Canis lupus MISP (Mitotic spindle positioning)

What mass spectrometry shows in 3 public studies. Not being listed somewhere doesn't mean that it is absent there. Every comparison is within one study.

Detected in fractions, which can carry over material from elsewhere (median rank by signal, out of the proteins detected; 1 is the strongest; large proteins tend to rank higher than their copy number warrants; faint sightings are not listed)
- jejunum, mucus — #600 of 3500 (1 study)
- ileum, mucus — #780 of 3100 (1 study)
- distal colon, mucus — #930 of 3600 (1 study)

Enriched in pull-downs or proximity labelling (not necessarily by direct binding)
- OSBP-TurboID vs wild-type cells without TurboID [streptavidin pull-downs from canine MDCK cells stably expressing OSBP-TurboID-HA vs streptavidin pull-downs from wild-type canine MDCK cells without TurboID]: quantified only in DMSO (n=3)
- Pals1-APEX2-EGFP with H2O2 (0 min) vs no-peroxide control [streptavidin pull-downs of APEX2 proximity-labelled proteins from MDCK-II cells]: 320× (n=3)
- Pals1-APEX2-EGFP (0 min) vs NES-APEX2 control [streptavidin pull-downs of APEX2 proximity-labelled proteins from MDCK-II cells]: 7.3× (n=4)